## Guanylate-binding protein 7 (GBP7), Homo sapiens

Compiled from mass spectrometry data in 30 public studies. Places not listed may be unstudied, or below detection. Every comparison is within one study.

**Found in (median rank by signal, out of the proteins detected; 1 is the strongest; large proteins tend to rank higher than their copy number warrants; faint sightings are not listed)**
- esophageal epithelium — rank 280 of 2500 (1 study)
- HPNE cells — rank 1800 of 4900 (1 study)
- THP-1 cells (Homo sapiens with Mycobacterium marinum) — rank 1600 of 3100 (1 study)
- tonsil — rank 1500 of 2200 (1 study)
- CHME3 cells — rank 2100 of 3800 (1 study)
- oral squamous cell carcinoma — rank 2400 of 4600 (1 study)
- liver — rank 3100 of 7000 (3 studies, 3000 to 3200)
- esophagus — rank 2500 of 4700 (2 studies, 1900 to 3200)
- astrocytes (Homo sapiens with Human immunodeficiency virus 1 with Severe acute respiratory syndrome coronavirus 2) — rank 3300 of 5600 (1 study)
- astrocytes (Homo sapiens with Severe acute respiratory syndrome coronavirus 2) — rank 3400 of 5600 (1 study)
- pancreatic stroma — rank 3500 of 5300 (1 study)
- SEM cells — rank 4400 of 8100 (1 study)
- skin organoid epidermis — rank 4100 of 7100 (1 study)
- A431 cells — rank 4500 of 7900 (1 study)
- monocyte-derived macrophages — rank 3900 of 5800 (1 study)
- liver spheroids — rank 4100 of 5900 (1 study)
- CD34+ hematopoietic stem/progenitor cells — rank 4800 of 7000 (1 study)

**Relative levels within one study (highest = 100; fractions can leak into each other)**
- SUP-B15 cells 100, NALM-6 cells 80, COG-LL-355h cells 50, MHH-CALL-4 cells 45, down to Jurkat cells 8

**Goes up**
- gefitinib (48 h) vs untreated, both with control siRNA [human A431 epidermoid carcinoma cells]: 1.4× (n=3)
- wild-type IFN-beta 10x vs mock [human A549 lung epithelial cells carrying an ISG15-promoter Renilla reporter (AIR cells)]: quantified only in WT IFNb 10x (n=3)
- IFN-beta deltaS13 10x vs mock [human A549 lung epithelial cells carrying an ISG15-promoter Renilla reporter (AIR cells)]: quantified only in dS13 IFNb 10x (n=3)
- term vs second trimester gestation [extracellular vesicles isolated from human amniotic fluid]: 5.8× (n=6)
- SARS-CoV-2 infection vs mock [primary human brain astrocytes cultured from healthy cortical tissue]: 2.9× (n=3)
- HIV-1 and SARS-CoV-2 co-infection vs mock [primary human brain astrocytes cultured from healthy cortical tissue]: 3× (n=3)
- ancestral SARS-CoV-2 (3 days) vs UV-inactivated ancestral virus [human Calu-3 lung adenocarcinoma cells]: 1.8× (n=3)
- ancestral SARS-CoV-2 (3 days) vs not infected [human Calu-3 lung adenocarcinoma cells]: 1.7× (n=3)
- alpha variant SARS-CoV-2 (3 days) vs not infected [human Calu-3 lung adenocarcinoma cells]: 1.6× (n=3)
- ancestral SARS-CoV-2 (7 days) vs UV-inactivated ancestral virus [human Calu-3 lung adenocarcinoma cells]: 3.2× (n=3); this study has 2 more such comparisons
- squamous cell carcinoma vs adenocarcinoma [early-stage non-small cell lung cancer tumours]: 3.1× (n=32)
- IFN-γ (24 h) vs no IFN-γ, both with negative control siRNA [human NCI-H1944 lung adenocarcinoma cells]: 7.1× (n=3)
- IFN-γ (48 h) vs no IFN-γ, both with negative control siRNA [human NCI-H1944 lung adenocarcinoma cells]: 3.9× (n=3)
- IFN-γ (24 h) vs no IFN-γ, both with PTP4A1 siRNA [human NCI-H1944 lung adenocarcinoma cells]: 4.6× (n=3)
- IFN-γ (48 h) vs no IFN-γ, both with PTP4A1 siRNA [human NCI-H1944 lung adenocarcinoma cells]: 2.6× (n=3)
- EZH2 inhibitor vs DMSO [human SU-DHL-6 diffuse large B cell lymphoma cells]: 2.4× (n=4)
- DOT1L inhibitor plus EZH2 inhibitor vs DMSO [human SU-DHL-6 diffuse large B cell lymphoma cells]: 2.6× (n=4)
- LPS + IFNγ (48 h) vs PBS control [PMA-differentiated human THP-1 macrophages]: 15× (n=4)

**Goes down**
- Barrett's esophagus vs normal esophagus [esophageal biopsies from humans]: 3× (n=5)
- 14 days on 2D polystyrene vs day 0 [CD34-positive hematopoietic stem cells from mobilized peripheral blood of healthy donors, expanded in vitro]: 3.1× (n=4)
- 14 days on 3D PDMS scaffolds vs day 0 [CD34-positive hematopoietic stem cells from mobilized peripheral blood of healthy donors, expanded in vitro]: 3.7× (n=4)

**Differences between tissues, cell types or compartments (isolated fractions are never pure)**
- nucleus vs cytosol, resting cells [Homo sapiens CD4+ T cells]: 2.8× lower (n=3)
- membrane/organelle fraction vs cytosol, resting cells [Homo sapiens CD4+ T cells]: 3.3× lower (n=3)